ATP synthase subunit beta (atpD) in Escherichia coli [P0ABB4]

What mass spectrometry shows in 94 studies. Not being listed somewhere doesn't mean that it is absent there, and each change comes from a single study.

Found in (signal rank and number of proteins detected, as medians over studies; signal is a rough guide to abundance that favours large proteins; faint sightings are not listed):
adhered cells  rank 17 of 1000 (1 study)
cultured cells (Escherichia coli with Piromyces finnis)  rank 23 of 1600 (1 study)
biofilm  rank 34 of 2100 (2 studies, 15 to 54)
cultured cells (Escherichia coli with Escherichia virus T7)  rank 49 of 2700 (1 study)
cultured cells  rank 46 of 1600 (72 studies, middle half 24 to 78)
cultured cells (Escherichia coli with Eggerthella lenta)  rank 44 of 1300 (1 study)
cultured cells (Escherichia coli with Escherichia phage hildybeyeler)  rank 130 of 2400 (1 study)
SNU-C5 cells (Homo sapiens with Escherichia coli)  rank 2400 of 9100 (1 study)

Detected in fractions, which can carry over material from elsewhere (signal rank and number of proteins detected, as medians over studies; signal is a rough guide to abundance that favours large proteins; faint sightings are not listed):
cultured cells, Tris/Triton X-100-soluble fraction  rank 1 of 820 (1 study)
cultured cells, membrane vesicles, gradient fraction 3  rank 3 of 1600 (1 study)
cultured cells, membrane vesicles, gradient fraction 5  rank 5 of 2000 (1 study)
cultured cells, membrane vesicles, gradient fraction 4  rank 6 of 2000 (1 study)
cultured cells, inclusion bodies  rank 5 of 1100 (1 study)
cultured cells, Tris/SDS-soluble fraction  rank 4 of 650 (1 study)
cultured cells, membrane vesicles, gradient fraction 2  rank 6 of 760 (1 study)
cultured cells, membranes  rank 10 of 1600 (2 studies, 7 to 13)
cultured cells, membrane vesicles, gradient fraction 6  rank 13 of 2000 (1 study)
cultured cells, membrane vesicles, gradient fraction 7  rank 29 of 2000 (1 study)
cultured cells, insoluble fraction  rank 30 of 1500 (4 studies, 8 to 57)
cultured cells, cell surface  rank 23 of 700 (1 study)
cultured cells, 20S particles  rank 31 of 1100 (1 study)
cultured cells, 40S particles  rank 30 of 1000 (1 study)
colony biofilm, outer membrane and extracellular matrix  rank 26 of 610 (1 study)
cultured cells, 30S ribosomal particles  rank 35 of 1000 (1 study)
cultured cells, 50S ribosomal particles  rank 38 of 860 (1 study)
cultured cells, protein aggregates  rank 71 of 2400 (1 study)
culture medium (Escherichia phage lambda with Escherichia coli)  rank 64 of 1500 (1 study)
cultured cells, OOPS interphase  rank 67 of 1100 (1 study)
cultured cells, soluble fraction  rank 110 of 2100 (1 study)
cultured cells, extracellular vesicles  rank 80 of 750 (1 study)
cultured cells, soluble high molecular weight fraction  rank 140 of 1800 (1 study)
cultured cells, Tris-soluble fraction  rank 110 of 830 (1 study)
cultured cells, outer membrane  rank 85 of 400 (1 study)
cultured cells, ribosomes  rank 96 of 460 (2 studies, 72 to 120)
cultured cells, 50S ribosomal subunits  rank 140 of 560 (1 study)

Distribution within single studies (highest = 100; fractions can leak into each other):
fractions of cultured cells: membrane vesicles, gradient fraction 2 100, membrane vesicles, gradient fraction 3 89, membrane vesicles, gradient fraction 4 77, membrane vesicles, gradient fraction 5 56, down to membrane vesicles 15
fractions of cultured cells: Tris/Triton X-100-soluble fraction 100, Tris/SDS-soluble fraction 42, Tris-soluble fraction 3

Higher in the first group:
RNase digestion vs no RNase — OOPS interphase (protein-RNA adducts) from UV-cross-linked Escherichia coli cells — 1.9× (n=4)
evolved K4Me1 vs K4e parental strain — engineered formatotrophic Escherichia coli K4 strains — 1.8× (n=3)
EPEC-0 infection (2 h) vs uninfected — human SNU-C5 colorectal cancer cells — 9.6× (n=2)
EPEC-1 infection (2 h) vs uninfected — human SNU-C5 colorectal cancer cells — 48× (n=2)
EPEC-2 infection (2 h) vs uninfected — human SNU-C5 colorectal cancer cells — 38× (n=2)
EPEC-1 TirAA infection (2 h) vs uninfected — human SNU-C5 colorectal cancer cells — 56× (n=2)

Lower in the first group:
20S particles vs 30S particles, both in rneΔMTS strain — 20S particles from sucrose gradients of Escherichia coli K-12 cells vs 30S ribosomal particles from sucrose gradients of Escherichia coli K-12 cells — 2.2× (n=3)
early stationary phase vs exponential phase — Escherichia coli K-12 DH5α cells grown in M9LB medium — 1.4× (n=3)
early stationary phase vs exponential phase — OOPS interphase (protein-RNA adducts) from UV-cross-linked Escherichia coli K-12 DH5α cells grown in M9LB medium — 2.3× (n=3)

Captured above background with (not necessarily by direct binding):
PpiD-SPA pull-down vs control pull-down — anti-FLAG pull-downs of peptidisc-reconstituted membrane proteome from Escherichia coli K-12 cells — 2× (n=6)
SecY-SPA pull-down vs control pull-down — anti-FLAG pull-downs of peptidisc-reconstituted membrane proteome from Escherichia coli K-12 cells — 2.7× (n=3)

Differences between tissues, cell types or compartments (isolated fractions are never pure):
Tris/Triton X-100-soluble fraction vs Tris-soluble fraction — Escherichia coli K-12 MG1655 cells grown in LB to early stationary phase — 56× higher (n=3)
Tris/SDS-soluble fraction vs Tris-soluble fraction — Escherichia coli K-12 MG1655 cells grown in LB to early stationary phase — 14× higher (n=3)
outer membrane vesicles vs parent whole bacteria — Escherichia coli cultured cells — 2.2× higher (n=3)